# Dedicator of cytokinesis protein 2 (Dock2) in Mus musculus

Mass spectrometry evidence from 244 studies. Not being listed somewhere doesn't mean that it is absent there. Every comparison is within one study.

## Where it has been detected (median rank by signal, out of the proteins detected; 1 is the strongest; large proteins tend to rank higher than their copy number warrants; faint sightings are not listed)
activated CD4+ T cells [#84 of 4600 (2 studies, 79 to 90)]
naive CD4+ T cells [#86 of 3500 (4 studies, 54 to 200)]
B cells [#120 of 6000 (3 studies, 49 to 410)]
γδT17 cells [#140 of 6100 (1 study)]
lymph node T cells [#140 of 7000 (1 study)]
spleen B cells [#140 of 5900 (2 studies)]
dendritic cells [#45 of 560 (1 study)]
N9 microglia [#160 of 6300 (1 study)]
naive CD8+ T cells [#140 of 4700 (2 studies, 130 to 140)]
alveolar macrophages [#130 of 4000 (1 study)]
activated B cells [#210 of 7800 (2 studies, 67 to 350)]
preosteoclasts [#180 of 5600 (1 study)]
peritoneal mast cells [#170 of 4700 (1 study)]
dorsal root ganglion macrophages [#120 of 1900 (1 study)]
Th2 cells [#250 of 7200 (2 studies, 240 to 260)]
CD4+ T cells [#250 of 6100 (9 studies, middle half 110 to 420)]
blood basophils [#200 of 3700 (1 study)]
bone marrow neutrophils [#210 of 4000 (3 studies, 160 to 720)]
peritoneal exudate cells [#230 of 4700 (1 study)]
T cells [#260 of 5100 (4 studies, 170 to 370)]
lung neutrophils [#250 of 4000 (2 studies, 200 to 310)]
AML cells [#310 of 5600 (1 study)]
bone marrow monocytes [#280 of 4100 (1 study)]
natural killer cells [#300 of 4600 (2 studies, 130 to 480)]
cytotoxic T cells [#410 of 6600 (5 studies, 290 to 430)]
activated splenocytes [#370 of 5000 (1 study)]
T-cell blasts [#340 of 4100 (1 study)]
splenic CD4+ T cells [#230 of 1700 (1 study)]
bone marrow pro/pre-B cells [#370 of 4200 (1 study)]
lineage-negative bone marrow cells [#360 of 4000 (1 study)]
mast cells [#480 of 6600 (1 study)]
spleen T cells [#340 of 3300 (1 study)]
blood progenitor cells [#550 of 8300 (1 study)]
blood myeloid cells [#490 of 6000 (1 study)]
Th17 cells [#460 of 4600 (2 studies, 58 to 850)]
Hoxb8-derived macrophages [#550 of 5100 (2 studies, 520 to 570)]
microglia [#580 of 5600 (10 studies, middle half 380 to 750)]
forebrain [#680 of 7600 (1 study)]
synovial fluid [#360 of 2000 (1 study)]
MutuDC cells [#670 of 6400 (1 study)]
spinal cord macrophages [#780 of 8400 (1 study)]
Ba/F3 cells [#620 of 4900 (3 studies, 490 to 860)]
CD8+ T cells [#750 of 6500 (15 studies, middle half 400 to 1100)]
spleen [#760 of 6600 (11 studies, middle half 290 to 1100)]
preMegE bone marrow progenitors [#610 of 4200 (1 study)]
marginal zone B cells [#670 of 4900 (1 study)]
splenic marginal zone B cells [#670 of 4900 (1 study)]
immortalized macrophages [#570 of 3400 (2 studies, 380 to 760)]
cultured microglia [#820 of 7000 (1 study)]
bone marrow inflammatory monocytes [#810 of 6700 (1 study)]
splenic red pulp macrophages [#830 of 6400 (1 study)]
hematopoietic stem cells [#720 of 4900 (2 studies, 390 to 1100)]
thymus [#930 of 7800 (3 studies, 530 to 1000)]
peritoneal macrophages [#880 of 6800 (1 study)]
induced regulatory T cells [#660 of 3800 (1 study)]
leukemia stem cells [#860 of 6100 (2 studies, 720 to 1000)]
bone marrow [#750 of 4400 (4 studies, 550 to 1100)]
Hoxb8-derived neutrophils [#710 of 3900 (1 study)]
hematopoietic progenitor cells [#930 of 6600 (1 study)]
bone marrow-derived dendritic cells (Mus musculus with Murine coronavirus) [#580 of 2600 (1 study)]
Hoxb8-FL cells [#610 of 2600 (1 study)]
bone marrow-derived macrophages [#830 of 3600 (13 studies, middle half 220 to 990)]
IMG microglial cells [#1300 of 7700 (2 studies, 1200 to 1300)]
liver-recruited macrophages [#1000 of 4600 (1 study)]
bone marrow-derived dendritic cells [#830 of 2900 (2 studies, 570 to 1100)]
preCFU-E bone marrow progenitors [#1000 of 4400 (1 study)]
cortical astrocytes [#1300 of 6500 (1 study)]
RAW264.7 cells [#1100 of 4900 (5 studies, 290 to 1800)]
BMA3.1A7 cells [#1200 of 5500 (1 study)]
J774A.1 cells [#1300 of 5900 (1 study)]
Hoxb8 progenitor cells [#1200 of 4800 (1 study)]
RAW264.7 cells (Mus musculus with Streptococcus suis) [#970 of 2800 (1 study)]
BV-2 cells [#1400 of 6100 (4 studies, 1000 to 2300)]
immortalized bone marrow-derived macrophages [#1200 of 4400 (5 studies, 740 to 1300)]
calvaria [#1300 of 4600 (1 study)]
pre-B cells [#1100 of 3000 (2 studies, 990 to 1200)]
bone marrow-derived macrophages (Mus musculus with Mycobacterium avium) [#940 of 2100 (1 study)]
monocytic MDSCs [#900 of 1900 (1 study)]
pelvis [#1600 of 6100 (1 study)]
forearm bone [#1700 of 6400 (1 study)]
gonadal white adipocytes [#1800 of 7600 (1 study)]
lung tumor [#1700 of 5500 (1 study)]
activated T cells [#1100 of 2300 (1 study)]
NSC-34 cells [#1900 of 6300 (1 study)]
inhibitory forebrain neurons [#1500 of 3800 (1 study)]
femur [#1900 of 6200 (1 study)]
LSK hematopoietic stem and progenitor cells [#960 of 1500 (1 study)]
kidney abscess (Mus musculus with Staphylococcus aureus) [#1200 of 2100 (1 study)]
abscess interface (Mus musculus with Staphylococcus aureus) [#1200 of 2200 (1 study)]
colon [#2400 of 7500 (3 studies, 550 to 3000)]
glomeruli [#2800 of 9700 (1 study)]
diaphragm [#2400 of 6100 (1 study)]
cortical GFP-negative cells [#1900 of 3900 (2 studies, 1200 to 2600)]
visceral adipose tissue [#2900 of 8700 (1 study)]
fetal liver HSPCs [#1900 of 3800 (1 study)]
frontal cortex [#2100 of 4200 (1 study)]
osteoclasts [#2000 of 3400 (1 study)]
lung [#2800 of 6300 (15 studies, middle half 2100 to 3500)]
striatum [#3300 of 8300 (2 studies, 3100 to 3400)]
subcutaneous white adipose tissue [#3100 of 7100 (2 studies, 2300 to 3900)]
ileum [#2900 of 6100 (1 study)]
pancreas [#3400 of 7900 (1 study)]
spermatogonia [#3400 of 7300 (1 study)]
liver [#3400 of 6800 (19 studies, middle half 2800 to 4300)]
cortex [#3400 of 6700 (1 study)]
epididymal white adipose tissue [#3100 of 5500 (4 studies, 2100 to 3700)]
cerebral cortex [#3800 of 7700 (2 studies, 3600 to 3900)]
subcutaneous adipose tissue [#4100 of 8700 (1 study)]
adipose tissue [#3600 of 6500 (1 study)]
hippocampus [#3700 of 6800 (3 studies, 3300 to 4200)]
colon epithelial cells [#3900 of 7700 (1 study)]
heart [#3600 of 6200 (2 studies, 3400 to 3900)]
small intestine [#3700 of 6000 (2 studies, 3400 to 4000)]
brain [#4000 of 6900 (5 studies, 2600 to 6000)]
ovary [#3900 of 5900 (1 study)]
skeletal muscle [#4000 of 6100 (2 studies, 2200 to 5800)]
gonadal adipose tissue [#4300 of 6400 (1 study)]
embryonic fibroblasts [#5000 of 8800 (1 study)]
brown adipose tissue [#5100 of 7900 (1 study)]
stomach [#4800 of 7100 (1 study)]
kidney glomerulus [#5700 of 8800 (1 study)]
intestine [#5600 of 8000 (1 study)]
kidney [#6400 of 11000 (1 study)]
thalamus [#5900 of 8800 (1 study)]

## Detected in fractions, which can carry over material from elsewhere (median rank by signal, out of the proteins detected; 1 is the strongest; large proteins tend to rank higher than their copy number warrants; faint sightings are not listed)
splenic dendritic cells, plasma membrane [#43 of 1400 (1 study)]
spleen, integral membranes [#59 of 2200 (1 study)]
T-cell blasts, T-cell immunological synaptosomes [#110 of 3300 (1 study)]
J774 macrophages, light membranes [#130 of 3100 (1 study)]
splenic dendritic cells, intracellular compartment [#120 of 1500 (1 study)]
bone marrow, cytoplasm [#460 of 7300 (1 study)]
cytotoxic T cells, extracellular vesicles [#160 of 590 (1 study)]
bone marrow-derived macrophages, phagosomes [#330 of 2100 (1 study)]
T-cell blasts, exosomes [#400 of 3100 (1 study)]
induced regulatory T cells, cell surface [#380 of 2400 (1 study)]
macrophages, ribosomes [#340 of 1400 (1 study)]
RAW264.7 cells, phagosomes [#500 of 2800 (1 study)]
bone marrow neutrophils, neutrophil extracellular traps [#710 of 4600 (1 study)]
bone marrow, membranes [#1000 of 8500 (1 study)]
gonadal white adipocytes, culture medium [#1200 of 6900 (1 study)]
cerebellum, synaptic membranes [#820 of 3000 (1 study)]
bone marrow neutrophils, neutrophil extracellular traps (Mus musculus with SFTS virus) [#990 of 4200 (1 study)]
MH-S cells, extracellular vesicles [#1200 of 4300 (1 study)]

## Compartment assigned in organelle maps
mitochondrion [liver]

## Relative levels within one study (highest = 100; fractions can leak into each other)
spleen 100, thymus 41, lung 1
microglia 100, cultured microglia 59, BV-2 cells 10
bone marrow 100, spleen 80, lung 25, liver 16, down to large intestine 7
dorsal spinal cord 100, paw skin 52, sciatic nerve 9, dorsal root ganglion 4

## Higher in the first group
high-fat diet vs normal chow diet, in interscapular brown adipose tissue of mice: 1.9x (n=4)
treated vs untreated, in distal colon of mice: 3.5x (n=8)
spared nerve injury vs sham, 14 days after surgery, in L3-5 dorsal root ganglia of 12-week-old female mice: 1.5x (n=5)
8 weeks high-fat diet vs 8 weeks regular chow, in epididymal visceral white adipose tissue of mice: 5.9x (n=5)
4 weeks high-fat diet then 4 weeks chow vs 8 weeks regular chow, in epididymal visceral white adipose tissue of mice: 5.4x (n=5)
medium from Atg7 knockout adipocytes vs medium from wild type adipocytes, both on high-fat diet, in medium conditioned for 24 h by gonadal white adipose tissue adipocytes from high-fat-diet-fed mice: 2x (n=4)
Tg-SwDI vs wild type, both placebo treated, in hippocampus of female mice: 1.7x (n=4)
day 4 neutrophils vs day 0 progenitors, control cells, in neutrophils differentiated from mouse Hoxb8 cells for 4 days vs mouse Hoxb8 cell-derived progenitors, before differentiation: 2.2x (n=3)
liver-specific Uox knockout vs control, in kidney of mice with hepatocyte-specific Uox deletion and control mice: 2.9x (n=6)
CDAHFD vs regular chow, in liver of mice: 2.5x (n=6)
CCl4 vs olive oil control, in liver of male C57BL/6 mice: 1.8x (n=3)
hepatocyte Tsc1 knockout with RagA GTP vs wild type, in livers of adult female mice after 24 h fasting: 1.5x (n=4)
advanced NASH (fibrotic) vs normal, in liver of mice: 3.1x (n=8)
hepatocyte-specific Atg7 knockout vs control, in cytoplasmic fraction of livers from 3-month-old C57BL/6 mice: 3x
fast food-mimicking diet vs low-fat diet, both at 22 °C for 24 weeks, in liver of adult male mice: 3.4x (n=6)
Nedd4-2 conditional knockout vs control, both on vehicle food, in lungs of adult mice with doxycycline-inducible Nedd4-2 deletion in lung epithelial cells and littermate controls: 1.7x (n=8)
bleomycin-induced fibrosis at day 28 vs healthy day 0, in lung tissue of mice: 1.5x (n=4)
bleomycin vs saline, in Vcan heterozygous mice, in lung tissue of mice: 10x (n=3)
monocytic MDSC vs TAM, in purified monocytic myeloid-derived suppressor cells differentiated ex vivo from bone marrow of C57BL/6 mice vs ex vivo differentiated bone marrow-derived myeloid cells of C57BL/6 mice cultured in B16F0-MCSF conditioned medium: 2.3x (n=3)
cerulein-induced acute pancreatitis vs sham, in pancreas of mice: 3x (n=6)
treated vs untreated, in proximal colon of mice: 2.9x (n=8)
Pkp2 conditional knockout vs control, in right ventricle of mice: 1.3x (n=5)
spared nerve injury vs sham surgery, 14 days after, in sciatic nerve of 4-week-old male mice: 1.8x (n=6)
imiquimod with vehicle gel vs vehicle gel only, in back skin of adult mice: 2.7x (n=6)
4 weeks vs 1 week of age, in spleen of C57BL/6J mice: 3x (n=10)

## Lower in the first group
LPS + IL-4 stimulation vs naive, in primary B cells from mouse lymph nodes, activated in culture: 1.6x (n=3)
activated vs naive, in primary B cells from mouse lymph nodes: 1.7x (n=3)
anti-CD40 + IL-4 (40 h) vs naive, in B cells purified from lymph nodes of adult C57BL/6 mice: 1.9x (n=3)
anti-IgM (40 h) vs naive, in B cells purified from lymph nodes of adult C57BL/6 mice: 1.7x (n=3)
anti-IgM + anti-CD40 (40 h) vs naive, in B cells purified from lymph nodes of adult C57BL/6 mice: 2.1x (n=3)
anti-IgM + anti-CD40 + IL-4 (40 h) vs naive, in B cells purified from lymph nodes of adult C57BL/6 mice: 2.5x (n=3)
anti-IgM + IL-4 (40 h) vs naive, in B cells purified from lymph nodes of adult C57BL/6 mice: 2.7x (n=3)
CD3/CD28 activation for 24 h vs non-stimulated, empty vector, in primary CD4+ T cells from mice transduced with an empty vector: 1.5x (n=4)
CD3/CD28 activation for 48 h vs non-stimulated, empty vector, in primary CD4+ T cells from mice transduced with an empty vector: 1.8x (n=4)
CD3/CD28 stimulation for 48 h vs not stimulated, Foxk1 knockout, in CD8+ T cells from wild-type mice: 2.8x (n=4)
LPS (6 h) vs untreated, in immortalized mouse macrophages (wild type): 1.7x (n=3)
LPS (24 h) vs untreated, in immortalized mouse macrophages (wild type): 1.7x (n=3)
LPS (6 h) vs untreated, in MARCKS knockout cells, in immortalized mouse macrophages with CRISPR MARCKS knockout: 1.8x (n=3)
LPS (24 h) vs untreated, in MARCKS knockout cells, in immortalized mouse macrophages with CRISPR MARCKS knockout: 1.7x (n=3)
high-fat diet-induced obesity vs chow-fed control, in inguinal white adipose tissue of adult male C57BL/6J mice: 2.6x (n=5)
pirfenidone vs vehicle in Nedd4-2 conditional knockout mice, in lungs of adult mice with doxycycline-inducible Nedd4-2 deletion in lung epithelial cells and littermate controls: 1.9x (n=8)
24 h activation with anti-CD3/CD28 vs resting, young mice, in naive CD4+ T cells purified from spleens of mice: 1.9x (n=3)
cold (5 °C) vs thermoneutral (30 °C), 3 weeks, in subcutaneous white adipose tissue of male C57BL/6J mice: 2.4x (n=5)

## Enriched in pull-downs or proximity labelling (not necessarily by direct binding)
CD5-OST pull-down vs wild-type control pull-down, anti-CD3 and anti-CD4 stimulation for 30 s, in Strep-Tactin pull-downs from short-term expanded primary CD4+ T cells of mice: quantified only in CD5 30 s (n=3)

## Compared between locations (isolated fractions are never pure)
cerebellum vs hippocampus, males, in Mus musculus synaptic membranes: 2.5x higher (n=4)
GFP-positive interneurons vs GFP-negative cells, both from sham mice, in Mus musculus: 1.7x lower (n=6)
dorsal spinal cord vs dorsal root ganglia, in Mus musculus: 24x higher (n=6)
abscess vs cortex, 4 days post infection, in Mus musculus: quantified only in Abscess 4 dpi (n=3)
preCFU-E vs preMegE, both wild type, in Mus musculus: 2.1x lower (n=3)
TIS vs parental cell lysate, in Mus musculus T-cell blasts: 6.5x higher (n=3)
exosomes vs parental cell lysate, in Mus musculus T-cell blasts: 1.7x higher (n=3)
TIS vs parental cell lysate, in Mus musculus T-cell blasts: 6.7x higher (n=3)
exosomes vs parental cell lysate, in Mus musculus T-cell blasts: 1.5x higher (n=3)
thymus vs spleen, in Mus musculus: 2.8x lower (n=3)

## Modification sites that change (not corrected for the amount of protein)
S1591 phosphorylation (Q8C3J5): EPO vs untreated, wild-type JAK2, in mouse Ba/F3 pro-B cells expressing JAK2: 2.2x higher (n=4)
S1591 phosphorylation (Q8C3J5): ruxolitinib and EPO vs EPO alone, wild-type JAK2, in mouse Ba/F3 pro-B cells expressing JAK2: 2.1x lower (n=4)
S1643 and/or S1646 phosphorylation (Q8C3J5): JAK2 V617F vs wild-type JAK2, both untreated, in mouse Ba/F3 pro-B cells expressing JAK2: quantified only in WT untreated (n=4)
S1683 phosphorylation (Q8C3J5): JAK2 V617F vs wild-type JAK2, both untreated, in mouse Ba/F3 pro-B cells expressing JAK2: 1.7x higher (n=4)
S1683 phosphorylation (Q8C3J5): EPO vs untreated, wild-type JAK2, in mouse Ba/F3 pro-B cells expressing JAK2: 1.7x higher (n=4)
S1683 phosphorylation (Q8C3J5): ruxolitinib and EPO vs EPO alone, wild-type JAK2, in mouse Ba/F3 pro-B cells expressing JAK2: 1.8x lower (n=4)
S1683 phosphorylation (Q8C3J5): pilocarpine-induced status epilepticus vs mock treatment, both 4 h after, diazepam given to both, in hippocampus of adult male C57BL/6N mice: 2.9x higher (n=4)
S1683 phosphorylation (Q8C3J5): pilocarpine-induced status epilepticus vs mock treatment, both 24 h after, diazepam given to both, in hippocampus of adult male C57BL/6N mice: 2.5x higher (n=4)
S1686 phosphorylation (Q8C3J5): JAK2 V617F vs wild-type JAK2, both untreated, in mouse Ba/F3 pro-B cells expressing JAK2: quantified only in V617F untreated (n=4)
S1703 phosphorylation (Q8C3J5): JAK2 V617F vs wild-type JAK2, both untreated, in mouse Ba/F3 pro-B cells expressing JAK2: 2.5x higher (n=4)
S1729 phosphorylation (Q8C3J5): JAK2 V617F vs wild-type JAK2, both untreated, in mouse Ba/F3 pro-B cells expressing JAK2: 4.7x higher (n=4)
S1729 phosphorylation (Q8C3J5): EPO vs untreated, wild-type JAK2, in mouse Ba/F3 pro-B cells expressing JAK2: 2.4x higher (n=4)
S1729 phosphorylation (Q8C3J5): Ybx1 shRNA knockdown vs non-targeting shRNA, in mouse Ba/F3 pro-B cells expressing JAK2 V617F: 1.8x higher (n=4)
S1729 phosphorylation (Q8C3J5): quizartinib (24 h) vs untreated, in mouse Ba/F3 cells expressing FLT3-ITD with the insertion in the juxtamembrane domain: 2x higher (n=4)
S1734 phosphorylation (Q8C3J5): Ybx1 shRNA knockdown vs non-targeting shRNA, in mouse Ba/F3 pro-B cells expressing JAK2 V617F: 1.6x higher (n=4)
S1782 phosphorylation (Q8C3J5): JAK2 V617F vs wild-type JAK2, both untreated, in mouse Ba/F3 pro-B cells expressing JAK2: quantified only in WT untreated (n=4)
S1782 phosphorylation (Q8C3J5): EPO vs untreated, wild-type JAK2, in mouse Ba/F3 pro-B cells expressing JAK2: 3.8x lower (n=4)
S1782 phosphorylation (Q8C3J5): Ybx1 shRNA knockdown vs non-targeting shRNA, in mouse Ba/F3 pro-B cells expressing JAK2 V617F: 2x higher (n=4)
S1782 phosphorylation (Q8C3J5): quizartinib (24 h) vs untreated, in mouse Ba/F3 cells expressing FLT3-ITD with the insertion in the juxtamembrane domain: 2.3x higher (n=4)
S587 phosphorylation (Q8C3J5): JAK2 V617F vs wild-type JAK2, both untreated, in mouse Ba/F3 pro-B cells expressing JAK2: 2.8x higher (n=4)
S587 phosphorylation (Q8C3J5): EPO vs untreated, wild-type JAK2, in mouse Ba/F3 pro-B cells expressing JAK2: 3x higher (n=4)
S587 phosphorylation (Q8C3J5): ruxolitinib and EPO vs EPO alone, wild-type JAK2, in mouse Ba/F3 pro-B cells expressing JAK2: 2.7x lower (n=4)
S587 phosphorylation (Q8C3J5): Ybx1 shRNA knockdown vs non-targeting shRNA, in mouse Ba/F3 pro-B cells expressing JAK2 V617F: 2.3x higher (n=4)
S587 phosphorylation (Q8C3J5): quizartinib (24 h) vs untreated, in mouse Ba/F3 cells expressing FLT3-ITD with the insertion in the juxtamembrane domain: 2.8x higher (n=4)
T1674 phosphorylation (Q8C3J5): JAK2 V617F vs wild-type JAK2, both untreated, in mouse Ba/F3 pro-B cells expressing JAK2: 2.1x higher (n=4)
T1674 phosphorylation (Q8C3J5): EPO vs untreated, wild-type JAK2, in mouse Ba/F3 pro-B cells expressing JAK2: 3.9x higher (n=4)
T1674 phosphorylation (Q8C3J5): ruxolitinib and EPO vs EPO alone, wild-type JAK2, in mouse Ba/F3 pro-B cells expressing JAK2: 6x lower (n=4)
T1731 phosphorylation (Q8C3J5): ruxolitinib and EPO vs EPO alone, wild-type JAK2, in mouse Ba/F3 pro-B cells expressing JAK2: 3.3x lower (n=4)
T1784 phosphorylation (Q8C3J5): quizartinib (24 h) vs untreated, in mouse Ba/F3 cells expressing FLT3-ITD with the insertion in the juxtamembrane domain: 2.5x higher (n=4)